**Sus scrofa ADA Adenosine deaminase [A0A5G2QU98]**

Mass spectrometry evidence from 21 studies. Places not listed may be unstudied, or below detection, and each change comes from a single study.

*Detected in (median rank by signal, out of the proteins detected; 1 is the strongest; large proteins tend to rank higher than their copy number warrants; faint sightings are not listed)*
oocytes [no. 90 of 1700 (1 study)]
stomach pylorus [no. 120 of 3000 (1 study)]
duodenum [no. 140 of 3500 (1 study)]
ileal contents [no. 71 of 270 (1 study)]
jejunum [no. 1000 of 3500 (1 study)]
fermented sausage (Sus scrofa with Lactococcus lactis) [no. 980 of 1900 (1 study)]
lung [no. 1600 of 4600 (1 study)]
lung lower lobe [no. 1300 of 3200 (1 study)]
lung [no. 1900 of 6100 (1 study)]
longissimus dorsi muscle [no. 1900 of 5100 (1 study)]
lung upper lobe [no. 1500 of 2900 (1 study)]
cecum [no. 1800 of 3500 (1 study)]
left atrium [no. 2200 of 5200 (1 study)]
endometrium [no. 2200 of 5100 (1 study)]
skeletal muscle [no. 1700 of 3000 (1 study)]
pancreas [no. 2600 of 6500 (2 studies, 2300 to 2900)]
proximal colon [no. 1900 of 3500 (1 study)]
heart left ventricle [no. 2000 of 3500 (1 study)]
right ventricle [no. 2400 of 5000 (1 study)]
pituitary gland [no. 2800 of 6400 (1 study)]
left ventricle [no. 2500 of 5000 (1 study)]
liver [no. 2800 of 5600 (1 study)]
right atrium [no. 2800 of 5200 (1 study)]
pancreatic ductal organoids [no. 4900 of 8300 (1 study)]

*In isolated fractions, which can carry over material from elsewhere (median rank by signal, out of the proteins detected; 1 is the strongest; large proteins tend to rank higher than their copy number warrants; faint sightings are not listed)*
seminal plasma, extracellular vesicles [no. 220 of 1500 (4 studies, 160 to 280)]

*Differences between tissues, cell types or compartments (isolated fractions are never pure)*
jejunum vs proximal colon, in gastrointestinal mucus of adult pig: 1.3x higher (n=3)